**PUF60, Poly(U) binding splicing factor 60, Chlorocebus sabaeus**

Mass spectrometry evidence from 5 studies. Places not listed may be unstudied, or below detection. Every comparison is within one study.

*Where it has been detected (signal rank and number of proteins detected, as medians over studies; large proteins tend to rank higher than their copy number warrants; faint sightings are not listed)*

• COS-7 cells  rank 560 of 7900 (1 study)
• Vero E6 cells (Chlorocebus sabaeus with Severe acute respiratory syndrome coronavirus 2)  rank 790 of 4300 (4 studies, 430 to 2800)
• Vero E6 cells  rank 1800 of 5100 (2 studies, 760 to 2800)